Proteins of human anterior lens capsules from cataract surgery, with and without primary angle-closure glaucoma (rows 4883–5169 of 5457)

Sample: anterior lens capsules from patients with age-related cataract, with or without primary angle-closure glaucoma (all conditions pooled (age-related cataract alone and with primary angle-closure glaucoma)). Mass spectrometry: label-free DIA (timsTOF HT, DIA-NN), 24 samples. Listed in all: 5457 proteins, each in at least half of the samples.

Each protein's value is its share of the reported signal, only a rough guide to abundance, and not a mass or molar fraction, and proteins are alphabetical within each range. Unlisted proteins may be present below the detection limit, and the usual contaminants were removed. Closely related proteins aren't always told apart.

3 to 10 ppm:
gene,accession,protein_name
AAGAB,Q6PD74,Alpha- and gamma-adaptin-binding protein p34
ABR,Q12979,Active breakpoint cluster region-related protein
ACSF3,Q4G176,"Malonate--CoA ligase ACSF3, mitochondrial"
ACTR3B,Q9P1U1,Actin-related protein 3B
AKR1C2,P52895,Aldo-keto reductase family 1 member C2
AMDHD1,Q96NU7,Probable imidazolonepropionase
ANAPC5,Q9UJX4,Anaphase-promoting complex subunit 5
ANKLE2,Q86XL3,Ankyrin repeat and LEM domain-containing protein 2
ANKS1A,Q92625,Ankyrin repeat and SAM domain-containing protein 1A
AP3M2,P53677,AP-3 complex subunit mu-2
AP5Z1,O43299,AP-5 complex subunit zeta-1
APOC2,P02655,Apolipoprotein C-II
APTX,Q7Z2E3,Aprataxin
ARHGAP10,A1A4S6,Rho GTPase-activating protein 10
ARHGEF10L,Q9HCE6,Rho guanine nucleotide exchange factor 10-like protein
ARHGEF17,Q96PE2,Rho guanine nucleotide exchange factor 17
ARIH2,O95376,E3 ubiquitin-protein ligase ARIH2
ARL6,Q9H0F7,ADP-ribosylation factor-like protein 6
ARSB,P15848,Arylsulfatase B
ASAP1,Q9ULH1,"Arf-GAP with SH3 domain, ANK repeat and PH domain-containing protein 1"
ATG13,O75143,Autophagy-related protein 13
AVEN,Q9NQS1,Cell death regulator Aven
AVL9,Q8NBF6,Late secretory pathway protein AVL9 homolog
BACC1,Q8IXM2,BPTF-associated chromatin complex component 1
BCAS3,Q9H6U6,BCAS3 microtubule associated cell migration factor
BLTP2,Q14667,Bridge-like lipid transfer protein family member 2
BNIP2,Q12982,BCL2/adenovirus E1B 19 kDa protein-interacting protein 2
BORCS6,Q96GS4,BLOC-1-related complex subunit 6
BSPRY,Q5W0U4,B box and SPRY domain-containing protein
C2CD2,Q9Y426,C2 domain-containing protein 2
CABLES1,Q8TDN4,CDK5 and ABL1 enzyme substrate 1
CARD9,Q9H257,Caspase recruitment domain-containing protein 9
CAV2,P51636,Caveolin-2
CAVIN3,Q969G5,Caveolae-associated protein 3
CCDC90B,Q9GZT6,"Coiled-coil domain-containing protein 90B, mitochondrial"
CCNY,Q8ND76,Cyclin-Y
CDC27,P30260,Cell division cycle protein 27 homolog
CELSR1,Q9NYQ6,Cadherin EGF LAG seven-pass G-type receptor 1
CEMIP2,Q9UHN6,Cell surface hyaluronidase CEMIP2
CEP170,Q5SW79,Centrosomal protein of 170 kDa
CERCAM,Q5T4B2,Inactive glycosyltransferase 25 family member 3
CHD1L,Q86WJ1,Chromodomain-helicase-DNA-binding protein 1-like
CKM,P06732,Creatine kinase M-type
CNOT9,Q92600,CCR4-NOT transcription complex subunit 9
CNPY4,Q8N129,Protein canopy homolog 4
COL5A3,P25940,Collagen alpha-3(V) chain
COMMD6,Q7Z4G1,COMM domain-containing protein 6
COX7A1,P24310,"Cytochrome c oxidase subunit 7A1, mitochondrial"
CRABP2,P29373,Cellular retinoic acid-binding protein 2
CSTF2T,Q9H0L4,Cleavage stimulation factor subunit 2 tau variant
CTCF,P49711,Transcriptional repressor CTCF
CTIF,O43310,CBP80/20-dependent translation initiation factor
CXCL13,O43927,C-X-C motif chemokine 13
CYB5D2,Q8WUJ1,Neuferricin
CYP27C1,Q4G0S4,Cytochrome P450 27C1
DAAM1,Q9Y4D1,Disheveled-associated activator of morphogenesis 1
DAND5,Q8N907,DAN domain family member 5
DEPDC5,O75140,GATOR1 complex protein DEPDC5
DLG3,Q92796,Disks large homolog 3
DNMT1,P26358,DNA (cytosine-5)-methyltransferase 1
DNTTIP1,Q9H147,Deoxynucleotidyltransferase terminal-interacting protein 1
DOHH,Q9BU89,Deoxyhypusine hydroxylase
DPY19L4,Q7Z388,Probable C-mannosyltransferase DPY19L4
DVL3,Q92997,Segment polarity protein dishevelled homolog DVL-3
DYNC2H1,Q8NCM8,Cytoplasmic dynein 2 heavy chain 1
EDIL3,O43854,EGF-like repeat and discoidin I-like domain-containing protein 3
EFNB1,P98172,Ephrin-B1
EIF2AK4,Q9P2K8,eIF-2-alpha kinase GCN2
ENGASE,Q8NFI3,Cytosolic endo-beta-N-acetylglucosaminidase
EPHA2,P29317,Ephrin type-A receptor 2
EPN2,O95208,Epsin-2
ERBB2,P04626,Receptor tyrosine-protein kinase erbB-2
FARP2,O94887,"FERM, ARHGEF and pleckstrin domain-containing protein 2"
FARS2,O95363,"Phenylalanine--tRNA ligase, mitochondrial"
FASTKD2,Q9NYY8,"FAST kinase domain-containing protein 2, mitochondrial"
FBXL8,Q96CD0,F-box/LRR-repeat protein 8
FREM1,Q5H8C1,FRAS1-related extracellular matrix protein 1
FRMD6,Q96NE9,FERM domain-containing protein 6
GALNT10,Q86SR1,Polypeptide N-acetylgalactosaminyltransferase 10
GDF10,P55107,Growth/differentiation factor 10
GDPD1,Q8N9F7,Lysophospholipase D GDPD1
GLRX5,Q86SX6,"Glutaredoxin-related protein 5, mitochondrial"
GMFG,O60234,Glia maturation factor gamma
GOLGA7,Q7Z5G4,Golgin subfamily A member 7
GOLIM4,O00461,Golgi integral membrane protein 4
GOLPH3L,Q9H4A5,Golgi phosphoprotein 3-like
GRK2,P25098,Beta-adrenergic receptor kinase 1
GSKIP,Q9P0R6,GSK3B-interacting protein
GTF2B,Q00403,Transcription initiation factor IIB
GTF2F1,P35269,General transcription factor IIF subunit 1
GTPBP10,A4D1E9,GTP-binding protein 10
GXYLT1,Q4G148,Glucoside xylosyltransferase 1
HABP4,Q5JVS0,Intracellular hyaluronan-binding protein 4
HEG1,Q9ULI3,Protein HEG homolog 1
HS2ST1,Q7LGA3,Heparan sulfate 2-O-sulfotransferase 1
HSD17B14,Q9BPX1,L-fucose dehydrogenase
HSF1,Q00613,Heat shock factor protein 1
HTRA3,P83110,Serine protease HTRA3
HYCC2,Q8IXS8,Hyccin 2
IFT122,Q9HBG6,Intraflagellar transport protein 122 homolog
IFT140,Q96RY7,Intraflagellar transport protein 140 homolog
IFT74,Q96LB3,Intraflagellar transport protein 74 homolog
IGF2,P01344,Insulin-like growth factor 2
IKBKG,Q9Y6K9,NF-kappa-B essential modulator
IMP3,Q9NV31,U3 small nucleolar ribonucleoprotein protein IMP3
INA,Q16352,Alpha-internexin
IREB2,P48200,Iron-responsive element-binding protein 2
IRF2BP1,Q8IU81,Interferon regulatory factor 2-binding protein 1
ITFG1,Q8TB96,T-cell immunomodulatory protein
ITGA2,P17301,Integrin alpha-2
KAT8,Q9H7Z6,Histone acetyltransferase KAT8
KCNAB2,Q13303,Voltage-gated potassium channel subunit beta-2
KCNB2,Q92953,Potassium voltage-gated channel subfamily B member 2
KIF1C,O43896,Kinesin-like protein KIF1C
KLHL22,Q53GT1,Kelch-like protein 22
KPNA2,P52292,Importin subunit alpha-1
LCTL,Q6UWM7,Lactase-like protein
LGALS9,O00182,Galectin-9
LIG4,P49917,DNA ligase 4
LIMD1,Q9UGP4,LIM domain-containing protein 1
LPGAT1,Q92604,Acyl-CoA:lysophosphatidylglycerol acyltransferase 1
LRRC1,Q9BTT6,Leucine-rich repeat-containing protein 1
LSM14B,Q9BX40,Protein LSM14 homolog B
LTN1,O94822,E3 ubiquitin-protein ligase listerin
MAD1L1,Q9Y6D9,Mitotic spindle assembly checkpoint protein MAD1
MAEA,Q7L5Y9,E3 ubiquitin-protein transferase MAEA
MAGED1,Q9Y5V3,Melanoma-associated antigen D1
MAP7D1,Q3KQU3,MAP7 domain-containing protein 1
MAP7D3,Q8IWC1,MAP7 domain-containing protein 3
MAPDA,Q6DHV7,N6-Methyl-AMP deaminase
MAPK8,P45983,Mitogen-activated protein kinase 8
MARCO,Q9UEW3,Macrophage receptor MARCO
MCAT,Q8IVS2,"Malonyl-CoA-acyl carrier protein transacylase, mitochondrial"
MCEE,Q96PE7,"Methylmalonyl-CoA epimerase, mitochondrial"
MED30,Q96HR3,Mediator of RNA polymerase II transcription subunit 30
MEN1,O00255,Menin
MFAP4,P55083,Microfibril-associated glycoprotein 4
MFHAS1,Q9Y4C4,Malignant fibrous histiocytoma-amplified sequence 1
MIEF1,L0R8F8,Mitochondrial ribosome and complex I assembly factor AltMIEF1
MME,P08473,Neprilysin
MPG,P29372,DNA-3-methyladenine glycosylase
MPZL1,O95297,Myelin protein zero-like protein 1
MTPAP,Q9NVV4,"Poly(A) RNA polymerase, mitochondrial"
MYH11,P35749,Myosin-11
NAAA,Q02083,N-acylethanolamine-hydrolyzing acid amidase
NIBAN1,Q9BZQ8,Protein Niban 1
NIPBL,Q6KC79,Nipped-B-like protein
NKIRAS2,Q9NYR9,NF-kappa-B inhibitor-interacting Ras-like protein 2
NLE1,Q9NVX2,Notchless protein homolog 1
NME6,O75414,Nucleoside diphosphate kinase 6
NOL9,Q5SY16,Polynucleotide 5'-hydroxyl-kinase NOL9
NOP2,P46087,28S rRNA (cytosine(4447)-C(5))-methyltransferase
NOTCH2,Q04721,Neurogenic locus notch homolog protein 2
NR2C2AP,Q86WQ0,Nuclear receptor 2C2-associated protein
NRBP2,Q9NSY0,Nuclear receptor-binding protein 2
NT5DC3,Q86UY8,5'-nucleotidase domain-containing protein 3
NTAN1,Q96AB6,Protein N-terminal asparagine amidohydrolase
NTN3,O00634,Netrin-3
OAS3,Q9Y6K5,2'-5'-oligoadenylate synthase 3
OGN,P20774,Mimecan
OLFML2A,Q68BL7,Olfactomedin-like protein 2A
ORC5,O43913,Origin recognition complex subunit 5
OTUD4,Q01804,OTU domain-containing protein 4
OTUD6B,Q8N6M0,Deubiquitinase OTUD6B
OTULIN,Q96BN8,Ubiquitin thioesterase otulin
P3H3,Q8IVL6,Prolyl 3-hydroxylase 3
PAK1,Q13153,Serine/threonine-protein kinase PAK 1
PAXBP1,Q9Y5B6,PAX3- and PAX7-binding protein 1
PCM1,Q15154,Pericentriolar material 1 protein
PCOLCE2,Q9UKZ9,Procollagen C-endopeptidase enhancer 2
PCSK6,P29122,Proprotein convertase subtilisin/kexin type 6
PDCD11,Q14690,Protein RRP5 homolog
PDGFD,Q9GZP0,Platelet-derived growth factor D
PDSS2,Q86YH6,All trans-polyprenyl-diphosphate synthase PDSS2
PEG3,Q9GZU2,Paternally-expressed gene 3 protein
PEX3,P56589,Peroxisomal biogenesis factor 3
PGS1,Q32NB8,"CDP-diacylglycerol--glycerol-3-phosphate 3-phosphatidyltransferase, mitochondrial"
PHC3,Q8NDX5,Polyhomeotic-like protein 3
PHF1,O43189,PHD finger protein 1
PHKA1,P46020,"Phosphorylase b kinase regulatory subunit alpha, skeletal muscle isoform"
PIGM,Q9H3S5,"GPI alpha-1,4-mannosyltransferase I, catalytic subunit"
PIK3CD,O00329,"Phosphatidylinositol 4,5-bisphosphate 3-kinase catalytic subunit delta isoform"
PIKFYVE,Q9Y2I7,1-phosphatidylinositol 3-phosphate 5-kinase
PITPNC1,Q9UKF7,Cytoplasmic phosphatidylinositol transfer protein 1
PITPNM1,O00562,Membrane-associated phosphatidylinositol transfer protein 1
PLA1A,Q53H76,Phospholipase A1 member A
PLD1,Q13393,Phospholipase D1
PLXNA1,Q9UIW2,Plexin-A1
POLR1B,Q9H9Y6,DNA-directed RNA polymerase I subunit RPA2
PPP2R2D,Q66LE6,Serine/threonine-protein phosphatase 2A 55 kDa regulatory subunit B delta isoform
PRPF38B,Q5VTL8,Pre-mRNA-splicing factor 38B
PRPF40B,Q6NWY9,Pre-mRNA-processing factor 40 homolog B
PRR36,Q9H6K5,Proline-rich protein 36
PSMG3,Q9BT73,Proteasome assembly chaperone 3
PSTPIP2,Q9H939,Proline-serine-threonine phosphatase-interacting protein 2
PTPRU,Q92729,Receptor-type tyrosine-protein phosphatase U
PTRH1,Q86Y79,Peptidyl-tRNA hydrolase
PVR,P15151,Poliovirus receptor
PXMP2,Q9NR77,Peroxisomal membrane protein 2
QSOX2,Q6ZRP7,Sulfhydryl oxidase 2
R3HCC1,Q9Y3T6,R3H and coiled-coil domain-containing protein 1
RAB30,Q15771,Ras-related protein Rab-30
RAMAC,Q9BTL3,RNA guanine-N7 methyltransferase activating subunit
RBBP6,Q7Z6E9,E3 ubiquitin-protein ligase RBBP6
RBFOX3,A6NFN3,RNA binding protein fox-1 homolog 3
RBM15,Q96T37,RNA-binding protein 15
RBM24/RBM38,Q9BX46,RNA-binding protein 24
RBPJ,Q06330,Recombining binding protein suppressor of hairless
RCBTB2,O95199,RCC1 and BTB domain-containing protein 2
REEP3,Q6NUK4,Receptor expression-enhancing protein 3
RGL2,O15211,Ral guanine nucleotide dissociation stimulator-like 2
RNF31,Q96EP0,E3 ubiquitin-protein ligase RNF31
ROGDI,Q9GZN7,Protein rogdi homolog
RRM1,P23921,Ribonucleoside-diphosphate reductase large subunit
RSF1,Q96T23,Remodeling and spacing factor 1
RTL8C,A6ZKI3,Retrotransposon Gag-like protein 8C
SAMD4B,Q5PRF9,Protein Smaug homolog 2
SCAI,Q8N9R8,Protein SCAI
SCGB2A1,O75556,Mammaglobin-B
SCUBE1,Q8IWY4,"Signal peptide, CUB and EGF-like domain-containing protein 1"
SFXN5,Q8TD22,Sideroflexin-5
SH3GL1,Q99961,Endophilin-A2
SLC11A2,P49281,Natural resistance-associated macrophage protein 2
SLC14A1,Q13336,Urea transporter 1
SLC19A3,Q9BZV2,Thiamine transporter 2
SLC30A6,Q6NXT4,Zinc transporter 6
SLC38A10,Q9HBR0,Solute carrier family 38 member 10
SLC39A10,Q9ULF5,Zinc transporter ZIP10
SMARCAL1,Q9NZC9,SWI/SNF-related matrix-associated actin-dependent regulator of chromatin subfamily A-like protein 1
SMIM26,A0A096LP01,Small integral membrane protein 26
SMIM8,Q96KF7,Small integral membrane protein 8
SMYD3,Q9H7B4,Histone-lysine N-methyltransferase SMYD3
SNX19,Q92543,Sorting nexin-19
SPOCK3,Q9BQ16,Testican-3
SPTBN4,Q9H254,"Spectrin beta chain, non-erythrocytic 4"
SRBD1,Q8N5C6,S1 RNA-binding domain-containing protein 1
ST3GAL4,Q11206,"CMP-N-acetylneuraminate-beta-galactosamide-alpha-2,3-sialyltransferase 4"
STX16,O14662,Syntaxin-16
SUGP1,Q8IWZ8,SURP and G-patch domain-containing protein 1
SYNE3,Q6ZMZ3,Nesprin-3
SYNRG,Q9UMZ2,Synergin gamma
SZT2,Q5T011,KICSTOR complex protein SZT2
TAP1,Q03518,Antigen peptide transporter 1
TBPL1,P62380,TATA box-binding protein-like 1
TCF25,Q9BQ70,Ribosome quality control complex subunit TCF25
TFB2M,Q9H5Q4,"Dimethyladenosine transferase 2, mitochondrial"
TGFB1I1,O43294,Transforming growth factor beta-1-induced transcript 1 protein
THG1L,Q9NWX6,Probable tRNA(His) guanylyltransferase
THOC7,Q6I9Y2,THO complex subunit 7
TMEM14C,Q9P0S9,Transmembrane protein 14C
TMEM177,Q53S58,Transmembrane protein 177
TMEM184C,Q9NVA4,Transmembrane protein 184C
TMEM186,Q96B77,Transmembrane protein 186
TNFRSF11B,O00300,Tumor necrosis factor receptor superfamily member 11B
TPK1,Q9H3S4,Thiamine pyrophosphokinase 1
TPM2,P07951,Tropomyosin beta chain
TRIM26,Q12899,Tripartite motif-containing protein 26
TSC22D4,Q9Y3Q8,TSC22 domain family protein 4
TSR2,Q969E8,Pre-rRNA-processing protein TSR2 homolog
TTC19,Q6DKK2,"Tetratricopeptide repeat protein 19, mitochondrial"
TTC27,Q6P3X3,Tetratricopeptide repeat protein 27
TTC7B,Q86TV6,Tetratricopeptide repeat protein 7B
TUBGCP6,Q96RT7,Gamma-tubulin complex component 6
TUFT1,Q9NNX1,Tuftelin
TXNDC9,O14530,Thioredoxin domain-containing protein 9
TXNIP,Q9H3M7,Thioredoxin-interacting protein
UBAC2,Q8NBM4,Ubiquitin-associated domain-containing protein 2
UCK1,Q9HA47,Uridine-cytidine kinase 1
UPRT,Q96BW1,Uracil phosphoribosyltransferase homolog
USP11,P51784,Ubiquitin carboxyl-terminal hydrolase 11
VAV2,P52735,Guanine nucleotide exchange factor VAV2
VMA22,Q96NT0,Vacuolar ATPase assembly protein VMA22
WDFY3,Q8IZQ1,WD repeat and FYVE domain-containing protein 3
WDR19,Q8NEZ3,WD repeat-containing protein 19
WDR33,Q9C0J8,pre-mRNA 3' end processing protein WDR33
WDR45,Q9Y484,WD repeat domain phosphoinositide-interacting protein 4
WDR47,O94967,WD repeat-containing protein 47
WNT7B,P56706,Protein Wnt-7b
XPNPEP3,Q9NQH7,Xaa-Pro aminopeptidase 3
ZBTB8OS,Q8IWT0,Protein archease
ZC3HC1,Q86WB0,Zinc finger C3HC-type protein 1
ZFP36L1,Q07352,mRNA decay activator protein ZFP36L1
ZG16B,Q96DA0,Pancreatic adenocarcinoma up-regulated factor
ZMYM2,Q9UBW7,Zinc finger MYM-type protein 2
ZNF330,Q9Y3S2,Zinc finger protein 330
ZNF346,Q9UL40,Zinc finger protein 346
ZNG1B/ZNG1A,Q8IUF1,Zinc-regulated GTPase metalloprotein activator 1B